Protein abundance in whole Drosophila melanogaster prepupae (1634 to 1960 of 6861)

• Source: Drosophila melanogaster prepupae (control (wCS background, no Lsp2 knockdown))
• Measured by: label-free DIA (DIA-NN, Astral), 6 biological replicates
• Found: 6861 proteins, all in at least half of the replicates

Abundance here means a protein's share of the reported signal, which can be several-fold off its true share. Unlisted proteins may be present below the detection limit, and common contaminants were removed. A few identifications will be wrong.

| Gene name | Name | Amount (ppm) |
| --- | --- | --- |
| Dmel\CG3226 | Calcyclin-binding protein | 59 |
| FASN2 | Fatty acid synthase | 59 |
| Dmel\CG8586 | Phenoloxidase-activating factor 2 | 59 |
| EMC10 | ER membrane protein complex subunit 10 | 59 |
| Abcd3 | Peroxisomal membrane protein 70 kDa, isoform C | 59 |
| Nsun5 | 28S rRNA (cytosine-C(5))-methyltransferase | 59 |
| UbcE2H | E2 ubiquitin-conjugating enzyme | 59 |
| SelT | Thioredoxin reductase-like selenoprotein T homolog CG3887 | 59 |
| Dmel\CG12883 | IP04131p | 59 |
| hoip | NHP2-like protein 1 homolog | 58 |
| endos | Endosulfine, isoform A | 58 |
| tzn | hydroxyacylglutathione hydrolase | 58 |
| 1A3 | RE43539p | 58 |
| BcDNA:RH09070 | RH09070p | 58 |
| Sec13 | Protein SEC13 homolog | 58 |
| Dmel\CG14721 | thiamine diphosphokinase | 58 |
| SP1029 | Aminopeptidase | 58 |
| Fatp1 | Long-chain-fatty-acid--CoA ligase | 58 |
| Gad1 | Glutamate decarboxylase | 58 |
| VhaAC39-1 | V-type proton ATPase subunit d 1 | 58 |
| nst | Phosphoacetylglucosamine mutase | 58 |
| Fdx2 | Adrenodoxin-like protein 2, mitochondrial | 58 |
| Stt3B | dolichyl-diphosphooligosaccharide--protein glycotransferase | 58 |
| Est-6 | Esterase-6 | 58 |
| rgn | BcDNA.GH11973 | 58 |
| nec | GH10112p | 58 |
| Gfat2 | glutamine--fructose-6-phosphate transaminase (isomerizing) | 58 |
| dbr | BcDNA.LD26519 | 57 |
| mRpL24 | Large ribosomal subunit protein uL24m | 57 |
| koi | Klaroid protein | 57 |
| rho-4 | Rhomboid-4 | 57 |
| Nrx-IV | FI12817p | 57 |
| CT25774 | CG8997 protein | 57 |
| Plap | Phospholipase A2 activator protein, isoform A | 57 |
| CG17065 | N-acetylglucosamine-6-phosphate deacetylase | 57 |
| NAT1 | Eukaryotic translation initiation factor 4 gamma 2 | 57 |
| scrib | Scribble, isoform Q | 57 |
| AIMP2 | Probable aminoacyl tRNA synthase complex-interacting multifunctional protein 2 | 57 |
| CG1598 | ATPase ASNA1 homolog | 57 |
| Esyt2 | Extended synaptotagmin-like protein 2, isoform D | 57 |
| Gnpnat | Probable glucosamine 6-phosphate N-acetyltransferase | 57 |
| Sh3beta | Sh3beta, isoform E | 57 |
| opm | Opossum, isoform A | 57 |
| Q9VKZ7_DROME | Nicalin | 57 |
| Dmel\CG34267 | GEO11044p1 | 57 |
| r | Multifunctional protein r | 56 |
| Cpr65Av | Cuticular protein 65Av | 56 |
| Reg-2 | Rhythmically expressed gene 2 protein | 56 |
| CG1733 | LD47544p | 56 |
| Dmel\CG6230 | FI03653p | 56 |
| GstD4 | Glutathione S-transferase D4 | 56 |
| Src42A | Tyrosine-protein kinase Src42A | 56 |
| crq | Protein croquemort | 56 |
| PAPLA1 | LD21067p | 56 |
| sm | Smooth, isoform U | 56 |
| Ctps | CTP synthase | 56 |
| Osbp | Oxysterol-binding protein | 56 |
| Dmel\CG9391 | Inositol-1-monophosphatase | 56 |
| Dmel\CG31974 | AT24407p | 56 |
| CG6239 | Uncharacterized protein, isoform G | 56 |
| Wdr37 | WD repeat-containing protein 37 | 56 |
| Nepl6 | LP16634p | 56 |
| v | Tryptophan 2,3-dioxygenase | 56 |
| ND-B12 | NADH dehydrogenase [ubiquinone] 1 beta subcomplex subunit 3 | 55 |
| Lmpt | Limpet, isoform J | 55 |
| sona | Sol narae, isoform C | 55 |
| mesh | Protein mesh | 55 |
| Tsp42Ek | IP01824p | 55 |
| T3dh | Probable hydroxyacid-oxoacid transhydrogenase, mitochondrial | 55 |
| EMC7 | ER membrane protein complex subunit 7 | 55 |
| Pepck1 | Phosphoenolpyruvate carboxykinase [GTP] | 55 |
| CRMP | dihydropyrimidinase | 55 |
| if | Integrin alpha-PS2 | 55 |
| AP-1mu | Adaptor protein complex 1, mu subunit | 55 |
| CG8891 | Inosine triphosphate pyrophosphatase | 55 |
| CanA-14F | Serine/threonine-protein phosphatase 2B catalytic subunit 3 | 55 |
| Cka | Connector of kinase to AP-1, isoform E | 55 |
| robl | Dynein light chain roadblock | 55 |
| Dmel\CG2065 | NADP-retinol dehydrogenase | 55 |
| CG10417 | Probable protein phosphatase CG10417 | 55 |
| Nepl21 | Neprilysin-like 21 | 55 |
| gish | non-specific serine/threonine protein kinase | 55 |
| CG7477 | RE59232p | 55 |
| CCG31673 | Glyoxylate reductase/hydroxypyruvate reductase | 55 |
| f-cup | Leucine-rich repeat protein soc-2 homolog | 55 |
| Nop10 | H/ACA ribonucleoprotein complex subunit 3 | 55 |
| Rbcn-3A | Rabconnectin-3A | 54 |
| Crk | Adapter molecule Crk | 54 |
| Dmel\CG3040 | GM01152p | 54 |
| Dmel\CG17127 | Uncharacterized protein, isoform A | 54 |
| MAPk-Ak2 | MAP kinase-activated protein kinase 2 | 54 |
| CG7647 | Carboxypeptidase | 54 |
| mil | AT14585p | 54 |
| Arl1 | ADP-ribosylation factor-like protein 1 | 54 |
| Ccs | Superoxide dismutase | 54 |
| alpha-Man-Ib | alpha-1,2-Mannosidase | 54 |
| yellow-b | Protein yellow | 54 |
| Tsp42El | Tetraspanin | 54 |
| Pka-R1 | Protein kinase, cAMP-dependent, regulatory subunit type 1, isoform O | 54 |
| Ist1 | IST1 homolog | 54 |
| Dmel\CG13962 | Uncharacterized protein, isoform A | 54 |
| Dmel\CG18563 | LP21446p | 54 |
| Dmel\CG3097 | RE43153p | 54 |
| Fum2 | fumarate hydratase | 54 |
| CG30022;CG30023 | Persulfide dioxygenase ETHE1, mitochondrial | 54 |
| Dmel\CG1486 | Pyridoxal-dependent decarboxylase domain-containing protein 1 | 54 |
| twin | poly(A)-specific ribonuclease | 54 |
| CAP | CAP, isoform X | 53 |
| Acbp7 | LD25952p | 53 |
| ple | Tyrosine 3-monooxygenase | 53 |
| Dmel\CG4462 | IP21853p | 53 |
| Pfdn5 | Probable prefoldin subunit 5 | 53 |
| uzip | Protein unzipped | 53 |
| BckdhA | 2-oxoisovalerate dehydrogenase subunit alpha | 53 |
| Cortactin | Cortactin, isoform A | 53 |
| comt | Vesicle-fusing ATPase 1 | 53 |
| Nup98-96 | Nuclear pore complex protein Nup98-Nup96 | 53 |
| anon-WO0118547.398 | Uncharacterized protein, isoform C | 53 |
| pod1 | Coronin | 53 |
| path | Proton-coupled amino acid transporter-like protein pathetic | 53 |
| Sgt1 | CG9617 protein | 53 |
| Dmel\CG13531 | Uncharacterized protein, isoform B | 53 |
| atilla | Atilla, isoform B | 53 |
| Dmel\CG11771 | LD37516p | 53 |
| TORIP | LD31235p | 53 |
| Dmel\CG15717 | CG15717-PA | 52 |
| wrd | Serine/threonine protein phosphatase 2A regulatory subunit | 52 |
| Rbp1 | RNA-binding protein 1 | 52 |
| Cubn | Cubilin homolog | 52 |
| vnc | N-terminal amino-acid N(alpha)-acetyltransferase NatA | 52 |
| Usp7 | Ubiquitin carboxyl-terminal hydrolase 7 | 52 |
| Atg7 | Ubiquitin-like modifier-activating enzyme ATG7 | 52 |
| RpS19b | Small ribosomal subunit protein eS19B | 52 |
| Tbcb | Tubulin-binding cofactor B | 52 |
| yellow-h | Dopaminechrome tautomerase | 52 |
| CG11134 | Probable methylthioribulose-1-phosphate dehydratase | 52 |
| Dmel\CG10513 | GH13495p | 52 |
| g | AP-3 complex subunit delta | 52 |
| Spg7 | Paraplegin, isoform A | 52 |
| U2A | Probable U2 small nuclear ribonucleoprotein A' | 52 |
| Tom70 | FI03495p | 52 |
| dmGlut | Dietary and metabolic glutamate transporter | 52 |
| lectin-28C | Lectin type C | 52 |
| Dmel\CG6195 | AT06125p | 52 |
| nudE | NudE, isoform B | 52 |
| Cyp4d1 | Cytochrome P450 4d1 | 52 |
| Hcf | Host cell factor | 51 |
| Spn77Ba | Serine protease inhibitor 77Ba | 51 |
| eIF1A | Eukaryotic translation initiation factor 4C | 51 |
| Cyp9c1 | Cytochrome P450 9c1 | 51 |
| Dera | deoxyribose-phosphate aldolase | 51 |
| Hexo2 | beta-N-acetylhexosaminidase | 51 |
| Uqcc1 | Ubiquinol-cytochrome c reductase complex assembly factor 1 | 51 |
| Dmel\CG1635 | LD44914p | 51 |
| IRSp53 | Insulin receptor substrate 53 kDa, isoform A | 51 |
| SPE | Spaetzle-processing enzyme | 51 |
| kappaB-Ras | NF-kappa-B inhibitor-interacting Ras-like protein | 51 |
| Rab3-GAP | Rab3 GTPase-activating protein non-catalytic subunit | 51 |
| Dmel\CG5080 | LD34147p | 51 |
| BG:DS09217.4 | Leucine carboxyl methyltransferase 1 | 51 |
| CG5033 | Ribosome biogenesis protein BOP1 homolog | 51 |
| Golgin245 | Golgin-245 | 51 |
| santa-maria | Scavenger receptor acting in neural tissue and majority of rhodopsin is absent, isoform A | 51 |
| Sf3b3 | Splicing factor 3B subunit 3 | 51 |
| asrij | OCIA domain-containing protein 1 | 51 |
| CAH7 | Carbonic anhydrase | 51 |
| Tbca | Tubulin-specific chaperone A | 51 |
| Dpm1 | Dolichol-phosphate mannosyltransferase subunit 1 | 51 |
| HmgZ | High mobility group protein Z | 51 |
| Dmel\CG18135 | Uncharacterized protein, isoform D | 50 |
| Nopp140 | Nopp140, isoform E | 50 |
| CG7639 | SAM50-like protein CG7639 | 50 |
| Dph5 | diphthine methyl ester synthase | 50 |
| Trs33 | Trafficking protein particle complex subunit 6B | 50 |
| eIF4E1 | Eukaryotic translation initiation factor 4E1 | 50 |
| tws | Protein phosphatase PP2A 55 kDa regulatory subunit | 50 |
| uif | Uninflatable, isoform C | 50 |
| Acer | Angiotensin-converting enzyme-related protein | 50 |
| Dmel\CG9175 | FI09914p | 50 |
| CG4666 | Protein THEM6 | 50 |
| Spn | Spinophilin, isoform B | 50 |
| Stt3A | Dolichyl-diphosphooligosaccharide--protein glycosyltransferase subunit STT3A | 50 |
| Gp150 | Gp150, isoform E | 50 |
| Gcat | 2-amino-3-ketobutyrate coenzyme A ligase, mitochondrial | 50 |
| Dmel\CG12321 | Proteasome assembly chaperone 2 | 50 |
| Dmel\CG12848 | IP05433p | 50 |
| Nepl19 | Neprilysin-like 19 | 50 |
| Nagk | N-acetyl-D-glucosamine kinase | 50 |
| nonA | Protein no-on-transient A | 50 |
| CAH2 | Carbonic anhydrase 2, isoform A | 50 |
| ps | RNA-binding protein Pasilla | 49 |
| ced-6 | PTB domain-containing adapter protein ced-6 | 49 |
| nesd | Protein nessun dorma | 49 |
| Ubc7 | Ubiquitin-conjugating enzyme E2 S | 49 |
| Sec31 | Secretory 31, isoform B | 49 |
| Dmel\CG9917 | FI17510p1 | 49 |
| Ciz1 | Ciz1 zinc finger protein, isoform A | 49 |
| Sbf | SET domain binding factor, isoform B | 49 |
| Rheb | GTP-binding protein Rheb homolog | 49 |
| CG4827-RA | MIP06385p | 49 |
| mxt | Eukaryotic translation initiation factor 4E-binding protein Mextli | 49 |
| Cftr | CF transmembrane conductance regulator, isoform A | 49 |
| dpy | Dumpy, isoform Q | 49 |
| Dmel\CG10514 | LP23833p | 49 |
| FucTA | Glycoprotein 3-alpha-L-fucosyltransferase A | 49 |
| Dmel\CG6432 | Acyl-CoA synthetase short-chain family member 3, mitochondrial | 49 |
| Pdpr | FI22513p1 | 49 |
| Rab8 | LD44762p | 49 |
| E(bx) | Enhancer of bithorax, isoform H | 49 |
| Dap160 | Dynamin associated protein 160, isoform D | 49 |
| CG7611 | WD repeat-containing protein 26 homolog | 49 |
| CREG | Cellular repressor of E1A-stimulated genes, isoform A | 49 |
| shop | Sulfite oxidase, mitochondrial | 49 |
| Nca | Neurocalcin homolog | 49 |
| Psi | LD35640p | 49 |
| Cont | Contactin | 49 |
| ttm50 | Mitochondrial import inner membrane translocase subunit TIM50-C | 49 |
| Vha14-1 | V-type proton ATPase subunit F 1 | 49 |
| PGRP-SB2 | Peptidoglycan-recognition protein SB2 | 49 |
| Dmel\CG17734 | GEO12665p1 | 49 |
| Sptr | Sepiapterin reductase | 49 |
| Brr2 | U5 small nuclear ribonucleoprotein 200 kDa helicase | 49 |
| Dmel\CG6356 | FI05810p | 49 |
| vimar | GTPase-GDP dissociation stimulator vimar | 48 |
| Cyfip | Cytoplasmic FMR1-interacting protein | 48 |
| CG17931 | Putative SERF-like protein | 48 |
| CG9588 | 26S proteasome non-ATPase regulatory subunit 9 | 48 |
| car | Vacuolar protein sorting-associated protein 33A | 48 |
| Dmel\CG15362 | Adenosine 5'-monophosphoramidase HINT3 | 48 |
| Dmel\CG7071 | RE40914p | 48 |
| Dmel\CG9636 | Uncharacterized protein, isoform D | 48 |
| CT19169 | GH09241p | 48 |
| Dmel\CG13323 | IP04046p | 48 |
| b | Black, isoform A | 48 |
| KFase | Kynurenine formamidase | 48 |
| fau | Protein anoxia up-regulated | 48 |
| Sqor | Sulfide:quinone oxidoreductase, mitochondrial | 48 |
| Imp | IGF-II mRNA-binding protein, isoform L | 48 |
| P58IPK | LD25575p | 48 |
| san | Probable N-acetyltransferase san | 48 |
| CG6724 | Ribosome biogenesis protein WDR12 homolog | 48 |
| Zir | LD20667p | 48 |
| Dmel\CG14712 | LD43047p | 48 |
| CPT2 | Carnitine palmitoyltransferase 2 | 48 |
| Torsin | Torsin-like protein | 48 |
| Sbds | Ribosome maturation protein SBDS | 48 |
| scaf | Inactive serine protease scarface | 48 |
| Ufm1 | Ubiquitin-fold modifier 1 | 48 |
| CG12167 | Uncharacterized protein, isoform D | 48 |
| Dmel\CG2841 | EG:BACH48C10.5 protein | 48 |
| puf | Ubiquitin carboxyl-terminal hydrolase puf | 47 |
| RhoGAP68F | Rho GTPase activating protein at 68F, isoform F | 47 |
| Taf5 | Transcription initiation factor TFIID subunit 5 | 47 |
| Ube4B | Ubiquitin conjugation factor E4 B | 47 |
| Nsf2 | Vesicle-fusing ATPase 2 | 47 |
| dally | Division abnormally delayed protein | 47 |
| CG2200 | Probable alpha-aspartyl dipeptidase | 47 |
| Dmel\CG10467 | Aldose 1-epimerase | 47 |
| Sec16 | Secretory 16, isoform I | 47 |
| JhI-26 | Juvenile hormone-inducible protein 26 | 47 |
| Ddx1 | ATP-dependent RNA helicase Ddx1 | 47 |
| Hsl | Hormone-sensitive lipase, isoform A | 47 |
| Dmel\CG42694 | Uncharacterized protein, isoform A | 47 |
| Dmel\CG31373 | Peptide deformylase | 47 |
| SmD3 | Small nuclear ribonucleoprotein Sm D3 | 47 |
| mRpL30 | Large ribosomal subunit protein uL30m | 47 |
| CG18632 | Uncharacterized protein, isoform E | 47 |
| Cdk1 | Cyclin-dependent kinase 1 | 47 |
| Galt | Probable galactose-1-phosphate uridylyltransferase | 47 |
| Dmel\CG8773 | Aminopeptidase | 47 |
| TpnC47D | Troponin C, isoform 2 | 47 |
| LManVI | Alpha-mannosidase | 47 |
| Dmel\CG31809 | Uncharacterized protein, isoform B | 46 |
| Polr2A | DNA-directed RNA polymerase II subunit RPB1 | 46 |
| Dmel\CG4592 | Enoyl-CoA delta isomerase 1, mitochondrial | 46 |
| Dmel\CG9961 | Phosphoglycerate kinase | 46 |
| emei | Emei | 46 |
| Sgf29 | SAGA-associated factor 29kDa | 46 |
| STUB1 | E3 ubiquitin-protein ligase CHIP | 46 |
| mRpL20 | Large ribosomal subunit protein bL20m | 46 |
| Hou | Houki | 46 |
| Dmel\CG17549 | Uncharacterized protein, isoform B | 46 |
| Galk | GH11113p | 46 |
| Dmel\CG5854 | LD23561p | 46 |
| mRpL3 | Large ribosomal subunit protein uL3m | 46 |
| Dmel\CG6972 | Uncharacterized protein, isoform B | 46 |
| Mayo | Mayo | 46 |
| HDAC1 | Histone deacetylase HDAC1 | 46 |
| Map60 | LD02709p | 46 |
| Lon | Lon protease homolog, mitochondrial | 46 |
| CG9705 | Cold shock domain-containing protein CG9705 | 46 |
| Mccc2 | Probable methylcrotonoyl-CoA carboxylase beta chain, mitochondrial | 46 |
| Dmel\CG10565 | LD23875p | 46 |
| Dmel\CG10799 | IP16508p | 45 |
| Scp2 | Calcium-binding protein | 45 |
| Su(var)205 | Heterochromatin protein 1 | 45 |
| Dmel\CG7791 | Peptidase M3A/M3B catalytic domain-containing protein | 45 |
| fh | Frataxin homolog, mitochondrial | 45 |
| CSN4 | COP9 signalosome complex subunit 4 | 45 |
| psq | Pipsqueak, isoform N | 45 |
| Datp | Bis(5'-nucleosyl)-tetraphosphatase [asymmetrical] | 45 |
| RH61753p | MICOS complex subunit MIC10 | 45 |
| cg12129 | LD21545p | 45 |
| Dmel\CG14630 | Gamma-butyrobetaine dioxygenase | 45 |
| Sccpdh1 | AT14148p | 45 |
| CT9987 | GH07301p | 45 |
| Lis-1 | Lissencephaly-1 homolog | 45 |
| Ugt36D1 | UDP-glucuronosyltransferase | 45 |
| bark | Protein bark beetle | 45 |
| CkIIalpha | Casein kinase II subunit alpha | 45 |
| Tmem63 | Mechanosensitive cation channel Tmem63 | 45 |
| Dmel\CG9812 | Uncharacterized protein, isoform D | 45 |
| alphaSnap | Alpha-soluble NSF attachment protein | 45 |
| CG9112 | Reticulocalbin-3 | 45 |
| BVR | TA01656p1 | 45 |
| Ythdc1 | YTH domain-containing protein 1 | 44 |
| vari | Varicose, isoform E | 44 |
| mRpS14 | 28S ribosomal protein S14, mitochondrial | 44 |
| Dmel\CG5377 | FI07666p | 44 |
| Idua | Alpha-L-iduronidase | 44 |
| mor | Moira, isoform B | 44 |
| Sep15 | Selenoprotein F | 44 |
| Dmel\CG13928 | GH11843p | 44 |
| CG10727 | Uncharacterized protein, isoform A | 44 |
| Dmel\CG16995 | FI16842p1 | 44 |
| ari-1 | E3 ubiquitin-protein ligase ariadne-1 | 44 |
| Nmt | Glycylpeptide N-tetradecanoyltransferase | 44 |